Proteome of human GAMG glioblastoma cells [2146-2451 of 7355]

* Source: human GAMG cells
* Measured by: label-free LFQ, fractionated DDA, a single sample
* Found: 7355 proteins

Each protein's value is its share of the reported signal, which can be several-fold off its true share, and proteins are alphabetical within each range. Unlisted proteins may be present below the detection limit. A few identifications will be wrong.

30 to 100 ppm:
* Aladin (AAAS) [Q9NRG9]
* AP2-associated protein kinase 1 (AAK1) [Q2M2I8]
* Alanine--tRNA ligase, mitochondrial (AARS2) [Q5JTZ9]
* Lysophosphatidylserine lipase ABHD12 (ABHD12) [Q8N2K0]
* Abl interactor 1 (ABI1) [Q8IZP0]
* Active breakpoint cluster region-related protein (ABR) [Q12979]
* Medium-chain specific acyl-CoA dehydrogenase, mitochondrial (ACADM) [P11310]
* Beta-actin-like protein 2 (ACTBL2) [Q562R1]
* Actin-related protein 10 (ACTR10) [Q9NZ32]
* Disintegrin and metalloproteinase domain-containing protein 9 (ADAM9) [Q13443]
* ADP-dependent glucokinase (ADPGK) [Q9BRR6]
* Proteasomal ubiquitin receptor ADRM1 (ADRM1) [Q16186]
* Actin filament-associated protein 1-like 2 (AFAP1L2) [Q8N4X5]
* Arf-GAP domain and FG repeat-containing protein 1 (AGFG1) [P52594]
* Glycogen debranching enzyme (AGL) [P35573]
* ADP-ribosylation factor GTPase-activating protein 2 (ARFGAP2) [Q8N6H7]
* Rho guanine nucleotide exchange factor 10 (ARHGEF10) [O15013]
* E3 ubiquitin-protein ligase ARIH1 (ARIH1) [Q9Y4X5]
* ADP-ribosylation factor-like protein 1 (ARL1) [P40616]
* Armadillo-like helical domain-containing protein 3 (ARMH3) [Q5T2E6]
* Set1/Ash2 histone methyltransferase complex subunit ASH2 (ASH2L) [Q9UBL3]
* Probable bifunctional dTTP/UTP pyrophosphatase/methyltransferase protein (ASMTL) [O95671]
* Outer mitochondrial transmembrane helix translocase (ATAD1) [Q8NBU5]
* Autophagy protein 5 (ATG5) [Q9H1Y0]
* Atlastin-2 (ATL2) [Q8NHH9]
* ATP synthase F(0) complex subunit k, mitochondrial (ATP5MK) [Q96IX5]
* V-type proton ATPase subunit H (ATP6V1H) [Q9UI12]
* Lipid droplet-regulating VLDL assembly factor AUP1 (AUP1) [Q9Y679]
* BH3-interacting domain death agonist (B3KT21)
* Phosphoglycerate kinase (B4DHM5)
* Peptidyl-prolyl cis-trans isomerase (B4DN80)
* B-cell receptor-associated protein 29 (BCAP29) [Q9UHQ4]
* Breast cancer anti-estrogen resistance protein 1 (BCAR1) [P56945]
* Dual E2 ubiquitin-conjugating enzyme/E3 ubiquitin-protein ligase BIRC6 (BIRC6) [Q9NR09]
* RecQ-like DNA helicase BLM (BLM) [P54132]
* Golgi-resident adenosine 3',5'-bisphosphate 3'-phosphatase (BPNT2) [Q9NX62]
* Lys-63-specific deubiquitinase BRCC36 (BRCC3) [P46736]
* Bromodomain-containing protein 2 (BRD2) [P25440]
* Protein BRICK1 (BRK1) [Q8WUW1]
* 18S rRNA (guanine-N(7))-methyltransferase (BUD23) [O43709]
* WD repeat-containing protein 46 (C6orf11) [B0UZZ8]
* CBFB [A8K719]
* Coiled-coil and C2 domain-containing protein 1A (CC2D1A) [Q6P1N0]
* Coiled-coil domain-containing protein 22 (CCDC22) [O60826]
* Coiled-coil domain-containing protein 25 (CCDC25) [Q86WR0]
* Copper chaperone for superoxide dismutase (CCS) [O14618]
* Vacuolar fusion protein CCZ1 homolog (CCZ1/CCZ1B) [P86791]
* CD99 antigen (CD99) [P14209]
* Serine/threonine-protein kinase MRCK beta (CDC42BPB) [Q9Y5S2]
* Parafibromin (CDC73) [Q6P1J9]
* Centromere protein F (CENPF) [P49454]
* Centrosomal protein of 170 kDa (CEP170) [Q5SW79]
* Centrosome-associated protein CEP250 (CEP250) [Q9BV73]
* Centrosomal protein 43 (CEP43) [O95684]
* Ceramide synthase 2 (CERS2) [Q96G23]
* Coiled-coil-helix-coiled-coil-helix domain-containing protein 2 (CHCHD2/CHCHD2P9) [Q9Y6H1]
* Chloride channel CLIC-like protein 1 (CLCC1) [Q96S66]
* ATP-dependent Clp protease proteolytic subunit, mitochondrial (CLPP) [Q16740]
* Bifunctional coenzyme A synthase (COASY) [Q13057]
* COP9 signalosome complex subunit 7a (COPS7A) [Q9UBW8]
* COP9 signalosome complex subunit 8 (COPS8) [Q99627]
* Crooked neck-like protein 1 (CRNKL1) [Q9BZJ0]
* Cleavage stimulation factor subunit 2 tau variant (CSTF2T) [Q9H0L4]
* Homeobox protein cut-like 1 (CUX1) [P39880]
* Aspartate--tRNA ligase, mitochondrial (DARS2) [Q6PI48]
* DDB1- and CUL4-associated factor 13 (DCAF13) [Q9NV06]
* DDB1- and CUL4-associated factor 7 (DCAF7) [P61962]
* Deoxycytidine kinase (DCK) [P27707]
* m7GpppX diphosphatase (DCPS) [Q96C86]
* ATP-dependent RNA helicase DDX50 (DDX50) [Q9BQ39]
* Probable ATP-dependent RNA helicase DHX37 (DHX37) [Q8IY37]
* Protein diaphanous homolog 2 (DIAPH2) [O60879]
* DnaJ homolog subfamily A member 3, mitochondrial (DNAJA3) [Q96EY1]
* DnaJ homolog subfamily B member 2 (DNAJB2) [P25686]
* Protein C-mannosyl-transferase DPY19L1 (DPY19L1) [Q2PZI1]
* Protein dpy-30 homolog (DPY30) [Q9C005]
* 3-beta-hydroxysteroid-Delta(8),Delta(7)-isomerase (EBP) [Q15125]
* Enhancer of mRNA-decapping protein 3 (EDC3) [Q96F86]
* Elongation factor-like GTPase 1 (EFL1) [Q7Z2Z2]
* Translation initiation factor eIF2B subunit epsilon (EIF2B5) [Q13144]
* Ribosomal RNA small subunit methyltransferase NEP1 (EMG1) [Q92979]
* Echinoderm microtubule-associated protein-like 1 (EML1) [O00423]
* Endoglin (ENG) [P17813]
* Ephrin type-B receptor 2 (EPHB2) [P29323]
* Exocyst complex component 2 (EXOC2) [Q96KP1]
* Exocyst complex component 7 (EXOC7) [Q9UPT5]
* Exosome complex component RRP40 (EXOSC3) [Q9NQT5]
* Exosome complex component RRP42 (EXOSC7) [Q15024]
* Oxaloacetate tautomerase FAHD1, mitochondrial (FAHD1) [Q6P587]
* Protein FAM162A (FAM162A) [Q96A26]
* Protein FAM222B (FAM222B) [Q8WU58]
* Protein FAM91A1 (FAM91A1) [Q658Y4]
* Fanconi anemia group D2 protein (FANCD2) [Q9BXW9]
* Fatty acyl-CoA reductase 1 (FAR1) [Q8WVX9]
* NADPH:adrenodoxin oxidoreductase, mitochondrial (FDXR) [P22570]
* Peptidyl-prolyl cis-trans isomerase FKBP5 (FKBP5) [Q13451]
* Flotillin-2 (FLOT2) [Q14254]
* Fragile X messenger ribonucleoprotein 1 (FMR1) [Q06787]
* Alpha-ketoglutarate-dependent dioxygenase FTO (FTO) [Q9C0B1]
* RNA-binding protein FXR2 (FXR2) [P51116]
* Transcriptional repressor p66-alpha (GATAD2A) [Q86YP4]
* GDP-mannose 4,6 dehydratase (GMDS) [O60547]
* Glia maturation factor beta (GMFB) [P60983]
* Glucosamine 6-phosphate N-acetyltransferase (GNPNAT1) [Q96EK6]
* N-acetylglucosamine-6-sulfatase (GNS) [P15586]
* Gephyrin (GPHN) [Q9NQX3]
* Glutamate-rich WD repeat-containing protein 1 (GRWD1) [Q9BQ67]
* Gasdermin-D (GSDMD) [P57764]
* Glycogen synthase kinase-3 beta (GSK3B) [P49841]
* Glutathione S-transferase Mu 2 (GSTM2) [P28161]
* Glycogenin-1 (GYG1) [P46976]
* Glycogen [starch] synthase, muscle (GYS1) [P13807]
* Tumor protein D52 (H0YC42)
* Heme-binding protein 1 (HEBP1) [Q9NRV9]
* Heme-binding protein 2 (HEBP2) [Q9Y5Z4]
* E3 ubiquitin-protein ligase HERC2 (HERC2) [O95714]
* High mobility group protein HMGI-C (HMGA2) [P52926]
* Hyaluronan mediated motility receptor (HMMR) [O75330]
* Protein Hook homolog 3 (HOOK3) [Q86VS8]
* Serine protease HTRA2, mitochondrial (HTRA2) [O43464]
* Isopentenyl-diphosphate Delta-isomerase 1 (IDI1) [Q13907]
* Interleukin-6 receptor subunit beta (IL6ST) [P40189]
* 2-hydroxyacyl-CoA lyase 2 (ILVBL) [A1L0T0]
* Integrator complex subunit 1 (INTS1) [Q8N201]
* Isochorismatase domain-containing protein 1 (ISOC1) [Q96CN7]
* E3 ubiquitin-protein ligase Itchy homolog (ITCH) [Q96J02]
* Kinesin-like protein KIF2C (KIF2C) [Q99661]
* Histone-lysine N-methyltransferase 2A (KMT2A) [Q03164]
* LanC-like protein 2 (LANCL2) [Q9NS86]
* La-related protein 4 (LARP4) [Q71RC2]
* Lysocardiolipin acyltransferase 1 (LCLAT1) [Q6UWP7]
* LIM domain-containing protein 1 (LIMD1) [Q9UGP4]
* LIM and senescent cell antigen-like-containing domain protein 1 (LIMS1) [P48059]
* Lysyl oxidase homolog 2 (LOXL2) [Q9Y4K0]
* U6 snRNA-associated Sm-like protein LSm3 (LSM3) [P62310]
* U6 snRNA-associated Sm-like protein LSm4 (LSM4) [Q9Y4Z0]
* Protein LTV1 homolog (LTV1) [Q96GA3]
* Luc7-like protein 3 (LUC7L3) [O95232]
* Acyl-protein thioesterase 1 (LYPLA1) [O75608]
* Acyl-protein thioesterase 2 (LYPLA2) [O95372]
* Microtubule-associated protein 1 light chain 3 beta (MAP1LC3B/MAP1LC3B2) [Q9GZQ8]
* Microtubule-associated protein 1S (MAP1S) [Q66K74]
* Serine/threonine-protein kinase MARK2 (MARK2) [Q7KZI7]
* Multiple coagulation factor deficiency protein 2 (MCFD2) [Q8NI22]
* N(6)-adenosine-methyltransferase catalytic subunit METTL3 (METTL3) [Q86U44]
* [F-actin]-monooxygenase MICAL2 (MICAL2) [O94851]
* E3 ubiquitin-protein ligase Midline-1 (MID1) [O15344]
* Corrinoid adenosyltransferase MMAB (MMAB) [Q96EY8]
* Protein MON2 homolog (MON2) [Q7Z3U7]
* U3 small nucleolar ribonucleoprotein protein MPP10 (MPHOSPH10) [O00566]
* 3-mercaptopyruvate sulfurtransferase (MPST) [P25325]
* Large ribosomal subunit protein bL19m (MRPL19) [P49406]
* Large ribosomal subunit protein mL39 (MRPL39) [Q9NYK5]
* Small ribosomal subunit protein mS40 (MRPS18B) [Q9Y676]
* Small ribosomal subunit protein mS34 (MRPS34) [P82930]
* Small ribosomal subunit protein uS7m (MRPS7) [Q9Y2R9]
* NAD(P)H-hydrate epimerase (NAXE) [Q8NCW5]
* Nuclear receptor coactivator 5 (NCOA5) [Q9HCD5]
* Protein NDRG1 (NDRG1) [Q92597]
* NADH dehydrogenase [ubiquinone] 1 alpha subcomplex subunit 10, mitochondrial (NDUFA10) [O95299]
* NADH dehydrogenase [ubiquinone] 1 alpha subcomplex subunit 6 (NDUFA6) [P56556]
* Acyl carrier protein, mitochondrial (NDUFAB1) [O14561]
* NADH dehydrogenase [ubiquinone] 1 beta subcomplex subunit 10 (NDUFB10) [O96000]
* NEDD4 [A0A024R5S9]
* Serine/threonine-protein kinase Nek9 (NEK9) [Q8TD19]
* Sialidase-1 (NEU1) [Q99519]
* Merlin (NF2) [P35240]
* Na(+)/H(+) exchange regulatory cofactor NHE-RF2 (NHERF2) [Q15599]
* NIF3-like protein 1 (NIF3L1) [Q9GZT8]
* 60S ribosome subunit biogenesis protein NIP7 homolog (NIP7) [Q9Y221]
* Deaminated glutathione amidase (NIT1) [Q86X76]
* 60S ribosomal export protein NMD3 (NMD3) [Q96D46]
* Nucleolar protein 11 (NOL11) [Q9H8H0]
* Nucleolar protein 6 (NOL6) [Q9H6R4]
* Cancer-related nucleoside-triphosphatase (NTPCR) [Q9BSD7]
* FMR1-interacting protein NUFIP2 (NUFIP2) [Q7Z417]
* Oxysterol-binding protein-related protein 8 (OSBPL8) [Q9BZF1]
* Oxysterol-binding protein-related protein 9 (OSBPL9) [Q96SU4]
* Serine/threonine-protein kinase PAK 4 (PAK4) [O96013]
* Protein PALS2 (PALS2) [Q9NZW5]
* 4'-phosphopantetheine phosphatase (PANK4) [Q9NVE7]
* Bifunctional 3'-phosphoadenosine 5'-phosphosulfate synthase 1 (PAPSS1) [O43252]
* Pericentrin (PCNT) [O95613]
* Pyruvate dehydrogenase protein X component, mitochondrial (PDHX) [O00330]
* Proline-, glutamic acid- and leucine-rich protein 1 (PELP1) [Q8IZL8]
* Xaa-Pro dipeptidase (PEPD) [P12955]
* 14 kDa phosphohistidine phosphatase (PHPT1) [Q9NRX4]
* Phosphatidylinositol 4-phosphate 3-kinase C2 domain-containing subunit alpha (PIK3C2A) [O00443]
* Phosphoinositide 3-kinase regulatory subunit 4 (PIK3R4) [Q99570]
* Phosphomevalonate kinase (PMVK) [Q15126]
* DNA polymerase alpha catalytic subunit (POLA1) [P09884]
* DNA polymerase delta catalytic subunit (POLD1) [P28340]
* DNA polymerase delta subunit 2 (POLD2) [P49005]
* Phosphopantothenate--cysteine ligase (PPCS) [Q9HAB8]
* Peptidyl-prolyl cis-trans isomerase E (PPIE) [Q9UNP9]
* Protein phosphatase 1F (PPM1F) [P49593]
* Protein phosphatase 1 regulatory subunit 14B (PPP1R14B) [Q96C90]
* PPP1R2 protein (PPP1R2) [Q6NXS2]
* Serine/threonine-protein phosphatase 6 catalytic subunit (PPP6C) [O00743]
* Serine/threonine-protein phosphatase 6 regulatory subunit 1 (PPP6R1) [Q9UPN7]
* Polyglutamine-binding protein 1 (PQBP1) [O60828]
* DNA primase small subunit (PRIM1) [P49642]
* Interferon-inducible double-stranded RNA-dependent protein kinase activator A (PRKRA) [O75569]
* Pre-mRNA-splicing factor 38A (PRPF38A) [Q8NAV1]
* Phosphoserine phosphatase (PSPH) [P78330]
* Polypyrimidine tract-binding protein 2 (PTBP2) [Q9UKA9]
* Protein-tyrosine-phosphatase (PTPRK) [Q86WJ2]
* Transcriptional regulator protein Pur-beta (PURB) [Q96QR8]
* Periodic tryptophan protein 2 homolog (PWP2) [Q15269]
* Q86U75
* Dihydropteridine reductase (QDPR) [P09417]
* KH domain-containing RNA-binding protein QKI (QKI) [Q96PU8]
* UV excision repair protein RAD23 homolog A (RAD23A) [P54725]
* Ras-related protein Rap-2b (RAP2B) [P61225]
* Ras GTPase-activating protein 1 (RASA1) [P20936]
* Pre-mRNA-splicing factor RBM22 (RBM22) [Q9NW64]
* Replication factor C subunit 1 (RFC1) [P35251]
* E3 ubiquitin-protein ligase RING1 (RING1) [Q06587]
* RNA ligase 1 (RLIG1) [Q8N999]
* Regulator of MON1-CCZ1 complex (RMC1) [Q96DM3]
* Regulator of microtubule dynamics protein 3 (RMDN3) [Q96TC7]
* Rho-associated protein kinase 1 (ROCK1) [Q13464]
* Large ribosomal subunit protein eL43 (RPL37A) [P61513]
* Ribosomal protein uL30-like (RPL7L1) [Q6DKI1]
* Small ribosomal subunit protein uS14 (RPS29) [P62273]
* Ribosomal protein S6 kinase alpha-4 (RPS6KA4) [O75676]
* Ras-related protein R-Ras (RRAS) [P10301]
* Remodeling and spacing factor 1 (RSF1) [Q96T23]
* RUN and FYVE domain-containing protein 1 (RUFY1) [Q96T51]
* Scaffold attachment factor B2 (SAFB2) [Q14151]
* Signal peptidase complex catalytic subunit SEC11A (SEC11A) [P67812]
* Protein transport protein Sec24B (SEC24B) [O95487]
* Protein transport protein Sec24D (SEC24D) [O94855]
* Translocation protein SEC62 (SEC62) [Q99442]
* Nucleoporin SEH1 (SEH1L) [Q96EE3]
* Splicing factor 3B subunit 4 (SF3B4) [Q15427]
* SLAIN motif-containing protein 2 (SLAIN2) [Q9P270]
* Monocarboxylate transporter 1 (SLC16A1) [P53985]
* Mitochondrial 2-oxoglutarate/malate carrier protein (SLC25A11) [Q02978]
* Mothers against decapentaplegic homolog 1 (SMAD1) [Q15797]
* SWI/SNF-related matrix-associated actin-dependent regulator of chromatin subfamily D member 2 (SMARCD2) [Q92925]
* Protein-lysine N-trimethyltransferase SMYD5 (SMYD5) [Q6GMV2]
* Sorting nexin-27 (SNX27) [Q96L92]
* Sorting nexin-8 (SNX8) [Q9Y5X2]
* SPATS2-like protein (SPATS2L) [Q9NUQ6]
* Cytospin-B (SPECC1) [Q5M775]
* Steroid receptor RNA activator 1 (SRA1) [Q9HD15]
* SLIT-ROBO Rho GTPase-activating protein 1 (SRGAP1) [Q7Z6B7]
* Serine/arginine repetitive matrix protein 1 (SRRM1) [Q8IYB3]
* Serine/arginine-rich splicing factor 11 (SRSF11) [Q05519]
* Serine/threonine-protein kinase 24 (STK24) [Q9Y6E0]
* Spermatid perinuclear RNA-binding protein (STRBP) [Q96SI9]
* Striatin-3 (STRN3) [Q13033]
* Syntaxin-4 (STX4) [Q12846]
* Syntaxin-7 (STX7) [O15400]
* Inactive C-alpha-formylglycine-generating enzyme 2 (SUMF2) [A0A384ME15]
* Surfeit locus protein 4 (SURF4) [O15260]
* Surfeit locus protein 6 (SURF6) [O75683]
* Symplekin (SYMPK) [Q92797]
* Transforming acidic coiled-coil-containing protein 1 (TACC1) [O75410]
* TBC1 domain family member 9B (TBC1D9B) [Q66K14]
* Transcription elongation factor A protein-like 3 (TCEAL3/TCEAL6) [Q969E4]
* V-type proton ATPase 116 kDa subunit a 3 (TCIRG1) [Q13488]
* Telomere length regulation protein TEL2 homolog (TELO2) [Q9Y4R8]
* Transcription factor A, mitochondrial (TFAM) [Q00059]
* Tuftelin-interacting protein 11 (TFIP11) [Q9UBB9]
* Trans-Golgi network integral membrane protein 2 (TGOLN2) [O43493]
* THUMP domain-containing protein 1 (THUMPD1) [Q9NXG2]
* tRNA (guanine(6)-N(2))-methyltransferase THUMP3 (THUMPD3) [Q9BV44]
* Mitochondrial import inner membrane translocase subunit Tim13 (TIMM13) [Q9Y5L4]
* Triokinase/FMN cyclase (TKFC) [Q3LXA3]
* Talin-2 (TLN2) [Q9Y4G6]
* Transmembrane emp24 domain-containing protein 2 (TMED2) [Q15363]
* Transmembrane emp24 domain-containing protein 5 (TMED5) [Q9Y3A6]
* TATA element modulatory factor (TMF1) [P82094]
* Mitochondrial import receptor subunit TOM20 homolog (TOMM20) [Q15388]
* Torsin-1B (TOR1B) [O14657]
* Transformer-2 protein homolog alpha (TRA2A) [Q13595]
* TNF receptor-associated factor 2 (TRAF2) [Q12933]
* E3 ubiquitin-protein ligase TRIM33 (TRIM33) [Q9UPN9]
* TRIO and F-actin-binding protein (TRIOBP) [Q9H2D6]
* Cdc42-interacting protein 4 (TRIP10) [Q15642]
* Telomerase RNA component interacting RNase (TRIR) [Q9BQ61]
* Gamma-tubulin complex component 3 (TUBGCP3) [Q96CW5]
* Gamma-taxilin (TXLNG) [Q9NUQ3]
* Ubiquitin-conjugating enzyme E2 A (UBE2A) [P49459]
* Ubiquitin conjugation factor E4 A (UBE4A) [Q14139]
* Ubiquitin-like protein 4A (UBL4A) [P11441]
* Ubiquilin-4 (UBQLN4) [Q9NRR5]
* Putative E3 ubiquitin-protein ligase UBR7 (UBR7) [Q8N806]
* E3 ubiquitin-protein ligase UHRF1 (UHRF1) [Q96T88]
* Cytochrome b-c1 complex subunit 9 (UQCR10) [Q9UDW1]
* Cytochrome b-c1 complex subunit 8 (UQCRQ) [O14949]
* U3 small nucleolar RNA-associated protein 4 homolog (UTP4) [Q969X6]
* Vacuolar protein sorting-associated protein 33A (VPS33A) [Q96AX1]
* Serine/threonine-protein kinase VRK1 (VRK1) [Q99986]
* Actin-binding protein WASF2 (WASF2) [Q9Y6W5]
* Actin nucleation-promoting factor WASL (WASL) [O00401]
* WD repeat-containing protein 18 (WDR18) [Q9BV38]
* ATPase WRNIP1 (WRNIP1) [Q96S55]
* DNA repair protein XRCC1 (XRCC1) [P18887]
* 5'-3' exoribonuclease 1 (XRN1) [Q8IZH2]
* YTH domain-containing family protein 2 (YTHDF2) [Q9Y5A9]
* Transcriptional repressor protein YY1 (YY1) [P25490]
* Zinc finger protein 557 (ZNF557) [Q8N988]
* Protein ZNRD2 (ZNRD2) [O60232]